== Putative glucosylceramidase 1 (gba-1) in Caenorhabditis elegans ==

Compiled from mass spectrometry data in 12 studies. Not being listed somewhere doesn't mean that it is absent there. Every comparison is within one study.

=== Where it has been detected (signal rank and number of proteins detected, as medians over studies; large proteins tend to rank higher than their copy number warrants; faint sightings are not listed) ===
• young adult [no. 2500 of 5200 (2 studies, 1300 to 3600)]
• whole body [no. 2500 of 5200 (4 studies, 2100 to 2900)]
• whole organism [no. 2400 of 4500 (4 studies, 2000 to 3400)]
• L4 larva [no. 3300 of 6000 (1 study)]
• whole animal [no. 2800 of 4300 (1 study)]

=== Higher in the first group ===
• L3 larvae (exiting dauer) vs dauer larvae — whole daf-2(e1370) mutant Caenorhabditis elegans larvae — quantified only in L3 larva (n=3)
• metformin (100 mM) vs untreated, in wild-type worms — whole wild-type Caenorhabditis elegans worms grown on E. coli — 2x (n=3)

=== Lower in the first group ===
• adult day 12 vs adult day 2, both control RNAi — whole adult Caenorhabditis elegans worms fed E. coli HT115 — 1.7x (n=5)
• cisplatin (300 ug/ml, 6 h) vs untreated — 1-day-old adult Caenorhabditis elegans wild-type worms — 1.4x (n=4)
• cisplatin (300 ug/ml, 6 h) vs untreated, in sek-1 mutants — 1-day-old adult Caenorhabditis elegans sek-1 mutant worms — 1.5x (n=4)